## Streptomyces coelicolor SCO2523, CobQ/CobB/MinD/ParA nucleotide binding domain-containing protein

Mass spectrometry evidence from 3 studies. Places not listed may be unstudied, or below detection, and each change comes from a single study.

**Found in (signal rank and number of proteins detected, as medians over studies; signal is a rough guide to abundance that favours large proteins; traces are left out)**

• cultured cells [no. 580 of 2100 (3 studies, 470 to 1200)]

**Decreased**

• strain 2H1A vs wild type — Streptomyces coelicolor colonies grown on SFM agar — 2.6x (n=3)
• strain 2H1I vs wild type — Streptomyces coelicolor colonies grown on SFM agar — 5.3x (n=3)
• strain 8H1B vs wild type — Streptomyces coelicolor colonies grown on SFM agar — 2.8x (n=3)
• strain 9H1A vs wild type — Streptomyces coelicolor colonies grown on SFM agar — 6.9x (n=3)
• strain 9H1B vs wild type — Streptomyces coelicolor colonies grown on SFM agar — 2.8x (n=3)